## XK-related protein 4 (Xkr4) in Mus musculus

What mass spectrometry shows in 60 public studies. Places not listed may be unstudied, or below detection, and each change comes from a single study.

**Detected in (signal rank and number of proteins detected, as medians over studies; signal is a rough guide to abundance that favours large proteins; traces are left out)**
hippocampal neurons [#2700 of 7300 (2 studies, 2600 to 2900)]
striatum [#3000 of 7800 (3 studies, 2400 to 4900)]
primary neurons [#3400 of 9200 (1 study)]
hippocampus [#2800 of 5600 (14 studies, middle half 2700 to 3400)]
bone marrow [#3000 of 6200 (1 study)]
cerebral cortex [#3200 of 6600 (7 studies, 2600 to 4400)]
cultured hippocampal neurons [#2600 of 4400 (1 study)]
thalamus [#3900 of 8800 (1 study)]
cortical neurons [#3600 of 6900 (3 studies, 2800 to 3900)]
brain [#3700 of 6700 (18 studies, middle half 3100 to 4100)]
dentate gyrus [#3100 of 4700 (1 study)]
hypothalamus [#3700 of 6300 (3 studies, 3200 to 4100)]
stomach [#4000 of 7100 (1 study)]
prefrontal cortex [#3600 of 5600 (4 studies, 2800 to 4200)]
frontal cortex [#3600 of 5400 (2 studies, 2600 to 4500)]
cortex [#4600 of 6700 (1 study)]

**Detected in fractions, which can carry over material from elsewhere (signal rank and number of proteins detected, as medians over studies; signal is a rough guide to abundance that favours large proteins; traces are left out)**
striatum, synaptosomes [#2100 of 7800 (1 study)]

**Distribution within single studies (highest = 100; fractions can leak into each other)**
hippocampus 100, cerebral cortex 98, cerebellum 30
stomach 100, bone marrow 98, spleen 75, large intestine 32, down to brain 26

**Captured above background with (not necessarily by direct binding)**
biotinylated proteins captured from hippocampal CA1 of mice; PSD95-TurboID in stratum oriens vs control TurboID: 2.8x (n=4)
biotinylated proteins captured from hippocampal CA1 of mice; PSD95-TurboID in stratum radiatum vs control TurboID: 3.9x (n=4)

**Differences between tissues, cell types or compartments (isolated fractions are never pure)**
Mus musculus; kidney vs brain: 4.2x lower (n=2)
Mus musculus; liver vs brain: 3x lower (n=2)

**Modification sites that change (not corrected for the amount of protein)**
S551 phosphorylation (Q5GH67): cortex of 4-6 week-old mice; TrkC D240A;D242A knock-in vs wild type: 1.5x higher (n=4)